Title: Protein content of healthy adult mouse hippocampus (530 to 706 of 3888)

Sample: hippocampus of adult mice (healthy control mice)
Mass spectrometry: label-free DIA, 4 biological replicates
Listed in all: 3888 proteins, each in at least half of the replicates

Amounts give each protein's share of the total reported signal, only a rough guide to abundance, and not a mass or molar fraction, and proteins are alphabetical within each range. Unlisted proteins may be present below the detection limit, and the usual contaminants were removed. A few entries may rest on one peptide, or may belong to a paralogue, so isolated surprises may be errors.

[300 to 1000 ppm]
Adam22
Ap3b2
Bcas1
Bsn
Cacng8
Cadm3
Cck
Cct2
Cend1
Cndp2
Cntnap1
Dmxl2
Gsta4
Nrcam
Pafah1b1
Prkacb
Sfxn5
SKP1
Slc6a11

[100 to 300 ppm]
Acad9
Acot13
Acp1
Actr1b
Ahcy
Ahsa1
Ak4
Aldh7a1
Ank2
Anks1b
Anp32a
Anxa5
Anxa6
Arhgap1
Asrgl1
Atl1
Atp5f1e
Atp6v1d
Atp6v1f
Cacna2d1
Camk2d
Camsap3
Canx
Cap1
Cat
Cct5
Cct6a
Cct7
Cd81
Cdc42
Cisd1
Clasp2
Cmpk1
Cox6a1
Ctnna2
Cyrib
Dapk1
Ddt
Dlg2
Dnajc5
Dnajc6
Dpp10
Dynlrb1
Echs1
Eef1b
Eif3a
Endod1
Epb41l1
Erc1
Fh
Fus
Gad2
Gap43
Gdap1
Gnas
Gnaz
Gng12
Gpd1l
Gphn
Gprin1
Hadh
Hadhb
HMGB1
Hnrnpl
Hnrnpm
Hnrnpu
Hnrnpul2
Hprt1
Hsp90b1
Ivd
Kcnab2
Khsrp
Kpnb1
Lasp1
Lin7a
Lmnb2
Mgst3
Micos13
Mpst
mt-Nd3
Ndufa5
Ndufa9
Ndufb2
Ndufb8
Ndufs5
Ndufv3
Negr1
Nipsnap2
Nlgn3
Nme1
Nptx1
Nptxr
Nsfl1c
Ntrk3
Nudt3
Opa1
Pak1
Pcca
Pdhx
Pgam5
Pgk2
Pkp4
Pld3
Plec
Ppa1
Ppp1ca
Ppp2r2a
Prdx3
Prkca
Psat1
Psma3
Psma4
Psma5
Psma6
Psma7
Psmb1
Ptpa
Rab1a
Rab3c
Rab5c
Rap1gds1
Rap2a
Rpl11
Rpl18
Rpl27a
Rpl28
Rpl30
Rpl35
Rps16
Rps28
RPS4
Rps7
Rpsa
Sars1
Scrn1
Septin6
Septin8
Sfpq
Sfxn1
Sgip1
Sh3bgrl3
Sh3glb2
Slc2a1
Slc4a10
Slc8a1
Snx12
Spr
St13
Synpo
Tcp1
Timm9
Tmod2
Tom1l2
Tubb2b
Uqcr10
Vcan
Wdr7
Xpo1